**Oryza sativa DEAD-box ATP-dependent RNA helicase 56 (AIP1) [Q0JM17]**

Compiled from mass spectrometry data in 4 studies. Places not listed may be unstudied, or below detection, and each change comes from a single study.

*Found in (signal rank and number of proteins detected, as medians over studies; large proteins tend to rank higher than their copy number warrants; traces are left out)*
cultured cells	#540 of 1900 (1 study)
leaf	#1200 of 8900 (2 studies, 670 to 1700)
anther	#900 of 1700 (1 study)